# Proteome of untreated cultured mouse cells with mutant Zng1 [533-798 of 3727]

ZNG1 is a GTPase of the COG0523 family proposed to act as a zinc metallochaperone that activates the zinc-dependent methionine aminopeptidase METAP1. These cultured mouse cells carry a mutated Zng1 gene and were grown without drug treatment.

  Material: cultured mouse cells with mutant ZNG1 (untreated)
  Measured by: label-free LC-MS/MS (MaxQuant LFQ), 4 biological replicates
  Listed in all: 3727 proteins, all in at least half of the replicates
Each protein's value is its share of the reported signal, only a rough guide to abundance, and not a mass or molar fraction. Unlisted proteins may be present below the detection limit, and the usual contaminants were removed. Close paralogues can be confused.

| symbol | description | abundance (%) | seen in |
| --- | --- | --- | --- |
| Srsf7 | Serine/arginine-rich splicing factor 7 | 0.036 | 4/4 |
| Ctsd | Cathepsin D | 0.036 | 4/4 |
| Mapk3 | Mitogen-activated protein kinase 3 | 0.036 | 4/4 |
| Tmed10 | Transmembrane emp24 domain-containing protein 10 | 0.036 | 4/4 |
| Ndufa4 | Cytochrome c oxidase subunit NDUFA4 | 0.036 | 4/4 |
| Actbl2 | Beta-actin-like protein 2 | 0.036 | 4/4 |
| Uqcrc2 | Cytochrome b-c1 complex subunit 2, mitochondrial | 0.036 | 4/4 |
| Dhx15 | ATP-dependent RNA helicase DHX15 | 0.036 | 4/4 |
| Cndp2 | Cytosolic non-specific dipeptidase | 0.035 | 4/4 |
| Qars1 | Glutamine--tRNA ligase | 0.035 | 4/4 |
| Rcc2 | Protein RCC2 | 0.035 | 4/4 |
| Eif5 | Eukaryotic translation initiation factor 5 | 0.035 | 4/4 |
| Pdcd6ip | Programmed cell death 6-interacting protein | 0.035 | 4/4 |
| Psmb7 | Proteasome subunit beta type-7 | 0.035 | 4/4 |
| Ddb1 | DNA damage-binding protein 1 | 0.035 | 4/4 |
| Nutf2 | Nuclear transport factor 2 | 0.035 | 4/4 |
| Nudc | Nuclear migration protein nudC | 0.035 | 4/4 |
| Usp14 | Ubiquitin carboxyl-terminal hydrolase 14 | 0.035 | 4/4 |
| Atp1b3 | Sodium/potassium-transporting ATPase subunit beta-3 | 0.035 | 4/4 |
| Znf48 | Zinc finger protein 48 | 0.035 | 4/4 |
| Mars1 | Methionine--tRNA ligase, cytoplasmic | 0.035 | 4/4 |
| Rtn3 | Reticulon-3 | 0.035 | 4/4 |
| Lyar | Cell growth-regulating nucleolar protein | 0.035 | 4/4 |
| Cox5a | Cytochrome c oxidase subunit 5A, mitochondrial | 0.034 | 4/4 |
| Rbbp9 | Serine hydrolase RBBP9 | 0.034 | 4/4 |
| S100a10 | Protein S100-A10 | 0.034 | 4/4 |
| Gmps | GMP synthase [glutamine-hydrolyzing] | 0.034 | 4/4 |
| Igf2bp1 | Insulin-like growth factor 2 mRNA-binding protein 1 | 0.034 | 4/4 |
| Eif3b | Eukaryotic translation initiation factor 3 subunit B | 0.034 | 4/4 |
| Elavl1 | ELAV-like protein 1 | 0.034 | 4/4 |
| Atp5mf | ATP synthase F(0) complex subunit f, mitochondrial | 0.034 | 4/4 |
| Psma2 | Proteasome subunit alpha type-2 | 0.034 | 4/4 |
| Uchl3/Uchl4 | Ubiquitin carboxyl-terminal hydrolase isozyme L3 | 0.034 | 4/4 |
| Ppp1ca | Serine/threonine-protein phosphatase PP1-alpha catalytic subunit | 0.034 | 4/4 |
| Ppid | Peptidyl-prolyl cis-trans isomerase D | 0.034 | 4/4 |
| Prpf8 | Pre-mRNA-processing-splicing factor 8 | 0.034 | 4/4 |
| Mat2a | S-adenosylmethionine synthase isoform type-2 | 0.033 | 4/4 |
| Atp5f1d | ATP synthase F(1) complex subunit delta, mitochondrial | 0.033 | 4/4 |
| Sec23b | Protein transport protein Sec23B | 0.033 | 4/4 |
| Hars1 | Histidine--tRNA ligase, cytoplasmic | 0.033 | 4/4 |
| Txnrd1 | Thioredoxin reductase 1, cytoplasmic | 0.033 | 4/4 |
| Btf3l4 | Transcription factor BTF3 homolog 4 | 0.033 | 4/4 |
| Mcm4 | DNA replication licensing factor MCM4 | 0.033 | 4/4 |
| Cand1 | Cullin-associated NEDD8-dissociated protein 1 | 0.033 | 4/4 |
| Mcm3 | DNA replication licensing factor MCM3 | 0.033 | 4/4 |
| Rbbp7 | Histone-binding protein RBBP7 | 0.033 | 4/4 |
| Ifitm3 | Interferon-induced transmembrane protein 3 | 0.033 | 4/4 |
| Hadha | Trifunctional enzyme subunit alpha, mitochondrial | 0.033 | 4/4 |
| Kars1 | Lysine--tRNA ligase | 0.033 | 4/4 |
| Csnk2b | Casein kinase II subunit beta | 0.033 | 4/4 |
| Gars1 | Glycine--tRNA ligase | 0.033 | 4/4 |
| Npepps | Puromycin-sensitive aminopeptidase | 0.033 | 4/4 |
| Dbi | Acyl-CoA-binding protein | 0.032 | 4/4 |
| Aimp1 | Aminoacyl tRNA synthase complex-interacting multifunctional protein 1 | 0.032 | 4/4 |
| Atp5f1c | ATP synthase F(1) complex subunit gamma, mitochondrial | 0.032 | 4/4 |
| Mapk1 | Mitogen-activated protein kinase 1 | 0.032 | 4/4 |
| Uqcrh | Cytochrome b-c1 complex subunit 6, mitochondrial | 0.032 | 4/4 |
| Pafah1b2 | Platelet-activating factor acetylhydrolase IB subunit alpha2 | 0.032 | 4/4 |
| Psmd12 | 26S proteasome non-ATPase regulatory subunit 12 | 0.032 | 4/4 |
| Snd1 | Staphylococcal nuclease domain-containing protein 1 | 0.032 | 4/4 |
| Srm | Spermidine synthase | 0.032 | 4/4 |
| Nherf1 | Na(+)/H(+) exchange regulatory cofactor NHE-RF1 | 0.032 | 4/4 |
| Upf1 | Regulator of nonsense transcripts 1 | 0.032 | 4/4 |
| Rnf213 | E3 ubiquitin-protein ligase RNF213 | 0.032 | 4/4 |
| Dpp3 | Dipeptidyl peptidase 3 | 0.032 | 4/4 |
| Scrib | Protein scribble homolog | 0.031 | 4/4 |
| Actr3 | Actin-related protein 3 | 0.031 | 4/4 |
| Ak2 | Adenylate kinase 2, mitochondrial | 0.031 | 4/4 |
| Isyna1 | Inositol-3-phosphate synthase 1 | 0.031 | 4/4 |
| Prdx3 | Thioredoxin-dependent peroxide reductase, mitochondrial | 0.031 | 4/4 |
| Pdap1 | 28 kDa heat- and acid-stable phosphoprotein | 0.031 | 4/4 |
| Wfdc2 | WAP four-disulfide core domain protein 2 | 0.031 | 4/4 |
| Eif3l | Eukaryotic translation initiation factor 3 subunit L | 0.031 | 4/4 |
| Copa | Coatomer subunit alpha | 0.031 | 4/4 |
| Arf4 | ADP-ribosylation factor 4 | 0.031 | 4/4 |
| Pin4 | Peptidyl-prolyl cis-trans isomerase NIMA-interacting 4 | 0.031 | 4/4 |
| Fen1 | Flap endonuclease 1 | 0.031 | 4/4 |
| Exosc10 | Exosome complex component 10 | 0.031 | 4/4 |
| Akap1 | A-kinase anchor protein 1, mitochondrial | 0.031 | 4/4 |
| Uba2 | SUMO-activating enzyme subunit 2 | 0.031 | 4/4 |
| Selenbp1/Selenbp2 | Methanethiol oxidase | 0.031 | 4/4 |
| Sae1 | SUMO-activating enzyme subunit 1 | 0.031 | 4/4 |
| Echs1 | Enoyl-CoA hydratase, mitochondrial | 0.031 | 4/4 |
| Tpm1 | Tropomyosin 1, alpha | 0.031 | 4/4 |
| Blmh | Bleomycin hydrolase | 0.031 | 4/4 |
| Acot7 | Cytosolic acyl coenzyme A thioester hydrolase | 0.031 | 4/4 |
| Dctn2 | Dynactin subunit 2 | 0.031 | 4/4 |
| Myh14 | Myosin-14 | 0.03 | 4/4 |
| Cd2ap | CD2-associated protein | 0.03 | 4/4 |
| Epcam | Epithelial cell adhesion molecule | 0.03 | 4/4 |
| Supv3l1 | ATP-dependent RNA helicase SUPV3L1, mitochondrial | 0.03 | 4/4 |
| Septin11 | Septin-11 | 0.03 | 4/4 |
| Akap12 | A-kinase anchor protein 12 | 0.03 | 4/4 |
| Ppib | Peptidyl-prolyl cis-trans isomerase B | 0.03 | 4/4 |
| Atp6v1a | V-type proton ATPase catalytic subunit A | 0.03 | 4/4 |
| Tmem33 | Transmembrane protein 33 | 0.03 | 4/4 |
| Ssrp1 | FACT complex subunit SSRP1 | 0.03 | 4/4 |
| Eif3j2/Eif3j1 | Eukaryotic translation initiation factor 3 subunit J-B | 0.03 | 4/4 |
| Ybx3 | Y-box-binding protein 3 | 0.03 | 4/4 |
| Lrpprc | Leucine-rich PPR motif-containing protein, mitochondrial | 0.03 | 4/4 |
| Fh | Fumarate hydratase, mitochondrial | 0.03 | 4/4 |
| Twf1 | Twinfilin-1 | 0.03 | 4/4 |
| Parn | Poly(A)-specific ribonuclease PARN | 0.03 | 4/4 |
| Sf1 | Splicing factor 1 | 0.029 | 4/4 |
| Lmnb1 | Lamin-B1 | 0.029 | 4/4 |
| Glrx3 | Glutaredoxin-3 | 0.029 | 4/4 |
| Prxl2a | Peroxiredoxin-like 2A | 0.029 | 4/4 |
| Por | NADPH--cytochrome P450 reductase | 0.029 | 4/4 |
| Calu | Calumenin | 0.029 | 4/4 |
| Sptan1 | Spectrin alpha chain, non-erythrocytic 1 | 0.029 | 4/4 |
| Etfb | Electron transfer flavoprotein subunit beta | 0.029 | 4/4 |
| Gmpr | GMP reductase 1 | 0.029 | 4/4 |
| Gclm | Glutamate--cysteine ligase regulatory subunit | 0.029 | 4/4 |
| Rbm39 | RNA-binding protein 39 | 0.029 | 4/4 |
| Gpd2 | Glycerol-3-phosphate dehydrogenase, mitochondrial | 0.029 | 4/4 |
| Api5 | Apoptosis inhibitor 5 | 0.029 | 4/4 |
| Pycr2 | Pyrroline-5-carboxylate reductase 2 | 0.029 | 4/4 |
| Ppl | Periplakin | 0.029 | 4/4 |
| Dld | Dihydrolipoyl dehydrogenase, mitochondrial | 0.029 | 4/4 |
| Lars1 | Leucine--tRNA ligase, cytoplasmic | 0.029 | 4/4 |
| Sh3gl1 | Endophilin-A2 | 0.028 | 4/4 |
| Eif4e | Eukaryotic translation initiation factor 4E | 0.028 | 4/4 |
| Idh3b | Isocitrate dehydrogenase | 0.028 | 4/4 |
| Pdia4 | Protein disulfide-isomerase A4 | 0.028 | 4/4 |
| Gnb1 | Guanine nucleotide-binding protein G(I)/G(S)/G(T) subunit beta-1 | 0.028 | 4/4 |
| Ada | Adenosine deaminase | 0.028 | 4/4 |
| Rbm8a | RNA-binding protein 8A | 0.028 | 4/4 |
| Scpep1 | Retinoid-inducible serine carboxypeptidase | 0.028 | 4/4 |
| Tmed2 | Transmembrane emp24 domain-containing protein 2 | 0.028 | 4/4 |
| Ruvbl2 | RuvB-like 2 | 0.028 | 4/4 |
| Sf3b2 | Splicing factor 3B subunit 2 | 0.028 | 4/4 |
| Hsd17b12 | Very-long-chain 3-oxoacyl-CoA reductase | 0.028 | 4/4 |
| Cox6b1 | Cytochrome c oxidase subunit 6B1 | 0.028 | 4/4 |
| Gnai2 | Guanine nucleotide-binding protein G(i) subunit alpha-2 | 0.028 | 4/4 |
| Acp1 | Low molecular weight phosphotyrosine protein phosphatase | 0.028 | 4/4 |
| Usp5 | Ubiquitin carboxyl-terminal hydrolase 5 | 0.028 | 4/4 |
| Dazap1 | DAZ-associated protein 1 | 0.028 | 4/4 |
| Abce1 | ATP-binding cassette sub-family E member 1 | 0.028 | 4/4 |
| Xpnpep1 | Xaa-Pro aminopeptidase 1 | 0.028 | 4/4 |
| Gsta1/Gsta2 | Glutathione S-transferase A1 | 0.027 | 4/4 |
| Hprt1 | Hypoxanthine-guanine phosphoribosyltransferase | 0.027 | 4/4 |
| Snrnp200 | U5 small nuclear ribonucleoprotein 200 kDa helicase | 0.027 | 4/4 |
| Sf3b1 | Splicing factor 3B subunit 1 | 0.027 | 4/4 |
| Serpinb9b | R86 | 0.027 | 4/4 |
| Iap | IgE-binding protein | 0.027 | 4/4 |
| Eloc | Elongin-C | 0.027 | 4/4 |
| Dbnl | Drebrin-like protein | 0.027 | 4/4 |
| Stoml2 | Stomatin-like protein 2, mitochondrial | 0.027 | 4/4 |
| Bcam | Basal cell adhesion molecule | 0.027 | 4/4 |
| Atp2a2 | Sarcoplasmic/endoplasmic reticulum calcium ATPase 2 | 0.027 | 4/4 |
| Atp1b1 | Sodium/potassium-transporting ATPase subunit beta-1 | 0.027 | 4/4 |
| Asns | Asparagine synthetase [glutamine-hydrolyzing] | 0.027 | 4/4 |
| Serpinb9 | Leukocyte elastase inhibitor | 0.027 | 4/4 |
| Vapa | Vesicle-associated membrane protein-associated protein A | 0.027 | 4/4 |
| Raver1 | Ribonucleoprotein PTB-binding 1 | 0.027 | 4/4 |
| Septin7 | Septin-7 | 0.027 | 4/4 |
| Txndc17 | Thioredoxin domain-containing protein 17 | 0.027 | 4/4 |
| Dusp3 | Dual specificity protein phosphatase 3 | 0.027 | 4/4 |
| Sptbn1 | Spectrin beta chain, non-erythrocytic 1 | 0.027 | 4/4 |
| Mcm2 | DNA replication licensing factor MCM2 | 0.027 | 4/4 |
| Capzb | F-actin-capping protein subunit beta | 0.027 | 4/4 |
| Atp5pb | ATP synthase peripheral stalk subunit b, mitochondrial | 0.026 | 4/4 |
| Farsa | Phenylalanine--tRNA ligase alpha subunit | 0.026 | 4/4 |
| Cycs | Cytochrome c, somatic | 0.026 | 4/4 |
| Ewsr1 | RNA-binding protein EWS | 0.026 | 4/4 |
| Zyx | Zyxin | 0.026 | 4/4 |
| Pdxk | Pyridoxal kinase | 0.026 | 4/4 |
| Actr1b | Beta-centractin | 0.026 | 4/4 |
| Cttn | Src substrate cortactin | 0.026 | 4/4 |
| Arcn1 | Coatomer subunit delta | 0.026 | 4/4 |
| Ube2i | SUMO-conjugating enzyme UBC9 | 0.026 | 4/4 |
| Jpt1 | Jupiter microtubule associated homolog 1 | 0.026 | 4/4 |
| Manf | Mesencephalic astrocyte-derived neurotrophic factor | 0.026 | 4/4 |
| Sar1a | Small COPII coat GTPase SAR1A | 0.026 | 4/4 |
| Ethe1 | Persulfide dioxygenase ETHE1, mitochondrial | 0.026 | 4/4 |
| Parp1 | Poly [ADP-ribose] polymerase 1 | 0.026 | 4/4 |
| Crip2 | Cysteine-rich protein 2 | 0.026 | 4/4 |
| Abracl | Costars family protein ABRACL | 0.026 | 4/4 |
| Capza1 | F-actin-capping protein subunit alpha-1 | 0.026 | 4/4 |
| Pfas | Phosphoribosylformylglycinamidine synthase | 0.026 | 4/4 |
| Pdha1 | Pyruvate dehydrogenase E1 component subunit alpha, somatic form, mitochondrial | 0.025 | 4/4 |
| Fkbp2 | Peptidyl-prolyl cis-trans isomerase FKBP2 | 0.025 | 4/4 |
| Dpysl2 | Dihydropyrimidinase-related protein 2 | 0.025 | 4/4 |
| Lsm2 | U6 snRNA-associated Sm-like protein LSm2 | 0.025 | 4/4 |
| Ganab | Neutral alpha-glucosidase AB | 0.025 | 4/4 |
| Pls1 | Plastin-1 | 0.025 | 4/4 |
| Hk2 | Hexokinase-2 | 0.025 | 4/4 |
| Basp1 | Brain acid soluble protein 1 | 0.025 | 4/4 |
| Rps27l | Small ribosomal subunit protein eS27-like | 0.025 | 4/4 |
| Tsfm | Elongation factor Ts, mitochondrial | 0.025 | 4/4 |
| Pls3 | Plastin-3 | 0.025 | 4/4 |
| Ap2a2 | AP-2 complex subunit alpha-2 | 0.025 | 4/4 |
| Ssr1 | Translocon-associated protein subunit alpha | 0.025 | 4/4 |
| Kpna4 | Importin subunit alpha-3 | 0.025 | 4/4 |
| Pnp | Purine nucleoside phosphorylase | 0.025 | 4/4 |
| Eci1 | Enoyl-CoA delta isomerase 1, mitochondrial | 0.025 | 4/4 |
| Iars1 | Isoleucine--tRNA ligase, cytoplasmic | 0.025 | 4/4 |
| Plin3 | Perilipin-3 | 0.025 | 4/4 |
| Dcps | m7GpppX diphosphatase | 0.025 | 4/4 |
| Abcf1 | ATP-binding cassette sub-family F member 1 | 0.025 | 4/4 |
| Dlat | Dihydrolipoyllysine-residue acetyltransferase component of pyruvate dehydrogenase complex, mitochondrial | 0.025 | 4/4 |
| Trap1 | Heat shock protein 75 kDa, mitochondrial | 0.025 | 4/4 |
| Gstm1 | Glutathione S-transferase Mu 1 | 0.025 | 4/4 |
| Copb1 | Coatomer subunit beta | 0.025 | 4/4 |
| Psme1 | Proteasome activator complex subunit 1 | 0.024 | 4/4 |
| Tomm22 | Mitochondrial import receptor subunit TOM22 homolog | 0.024 | 4/4 |
| Lbr | Delta(14)-sterol reductase LBR | 0.024 | 4/4 |
| Rap1b | Ras-related protein Rap-1b | 0.024 | 4/4 |
| Drg1 | Developmentally-regulated GTP-binding protein 1 | 0.024 | 4/4 |
| Copz1 | Coatomer subunit zeta-1 | 0.024 | 4/4 |
| Ctsb | Cathepsin B | 0.024 | 4/4 |
| Myof | Myoferlin | 0.024 | 4/4 |
| Alad | Delta-aminolevulinic acid dehydratase | 0.024 | 4/4 |
| Ccna2 | Cyclin-A2 | 0.024 | 4/4 |
| Galk1 | Galactokinase | 0.024 | 4/4 |
| Cdv3 | Protein CDV3 | 0.024 | 4/4 |
| Snrnp70 | U1 small nuclear ribonucleoprotein 70 kDa | 0.024 | 4/4 |
| Nap1l4 | Nucleosome assembly protein 1-like 4 | 0.024 | 4/4 |
| Slc25a13 | Electrogenic aspartate/glutamate antiporter SLC25A13, mitochondrial | 0.024 | 4/4 |
| Serpinb6 | Serpin B6 | 0.024 | 4/4 |
| Psmd7 | 26S proteasome non-ATPase regulatory subunit 7 | 0.024 | 4/4 |
| Pdhb | Pyruvate dehydrogenase E1 component subunit beta, mitochondrial | 0.024 | 4/4 |
| Dnaja1 | DnaJ homolog subfamily A member 1 | 0.023 | 4/4 |
| Ostc | Oligosaccharyltransferase complex subunit OSTC | 0.023 | 4/4 |
| Srsf6 | Serine/arginine-rich splicing factor 6 | 0.023 | 4/4 |
| Idh3g | Isocitrate dehydrogenase [NAD] subunit gamma 1, mitochondrial | 0.023 | 4/4 |
| Elob | Elongin-B | 0.023 | 4/4 |
| Hat1 | Histone acetyltransferase type B catalytic subunit | 0.023 | 4/4 |
| Gmfb | Glia maturation factor beta | 0.023 | 4/4 |
| Mtch2 | Mitochondrial carrier homolog 2 | 0.023 | 4/4 |
| Nampt | Nicotinamide phosphoribosyltransferase | 0.023 | 4/4 |
| Fxr1 | RNA-binding protein FXR1 | 0.023 | 4/4 |
| Atp6v0c | V-type proton ATPase 16 kDa proteolipid subunit c | 0.023 | 3/4 |
| Cope | Coatomer subunit epsilon | 0.023 | 4/4 |
| Kif5b | Kinesin-1 heavy chain | 0.023 | 4/4 |
| Hnrnpc | Heterogeneous nuclear ribonucleoproteins C1/C2 | 0.023 | 4/4 |
| Jup | Junction plakoglobin | 0.023 | 4/4 |
| Mtrex | Exosome RNA helicase MTR4 | 0.023 | 4/4 |
| Nolc1 | Nucleolar and coiled-body phosphoprotein 1 | 0.023 | 4/4 |
| Lonp1 | Lon protease homolog, mitochondrial | 0.023 | 4/4 |
| Cnn2 | Calponin-2 | 0.023 | 4/4 |
| Magoh/Magohb | Protein mago nashi homolog | 0.023 | 4/4 |
| Grpel1 | GrpE protein homolog 1, mitochondrial | 0.023 | 4/4 |
| Uap1l1 | UDP-N-acetylhexosamine pyrophosphorylase-like protein 1 | 0.023 | 4/4 |
| Akr1a1 | Aldo-keto reductase family 1 member A1 | 0.023 | 4/4 |
| Bag6 | Large proline-rich protein BAG6 | 0.023 | 4/4 |
| Npc2 | NPC intracellular cholesterol transporter 2 | 0.023 | 4/4 |
| Actn4 | Alpha-actinin-4 | 0.023 | 4/4 |
| Anxa6 | Annexin A6 | 0.023 | 4/4 |
| Abcc4 | ATP-binding cassette sub-family C member 4 | 0.023 | 4/4 |
| Snx5 | Sorting nexin-5 | 0.023 | 4/4 |
| Ctnnd1 | Catenin delta-1 | 0.023 | 4/4 |
| Nploc4 | Nuclear protein localization protein 4 homolog | 0.023 | 4/4 |
| Ndufs4 | NADH dehydrogenase [ubiquinone] iron-sulfur protein 4, mitochondrial | 0.023 | 4/4 |
| Rab14 | Ras-related protein Rab-14 | 0.023 | 4/4 |
| Lamp2 | Lysosome-associated membrane glycoprotein 2 | 0.022 | 4/4 |
| Arpc4 | Actin-related protein 2/3 complex subunit 4 | 0.022 | 4/4 |
| Mcm6 | DNA replication licensing factor MCM6 | 0.022 | 4/4 |
| P10404 | MLV-related proviral Env polyprotein | 0.022 | 4/4 |
| Psmd5 | 26S proteasome non-ATPase regulatory subunit 5 | 0.022 | 4/4 |
| Eif4b | Eukaryotic translation initiation factor 4B | 0.022 | 4/4 |
| Dynll2 | Dynein light chain 2, cytoplasmic | 0.022 | 4/4 |
| Atp6v1b2 | V-type proton ATPase subunit B, brain isoform | 0.022 | 4/4 |
| Trp53 | Cellular tumor antigen p53 | 0.022 | 4/4 |
| Vps35 | Vacuolar protein sorting-associated protein 35 | 0.022 | 4/4 |
| Nup93 | Nuclear pore complex protein Nup93 | 0.022 | 4/4 |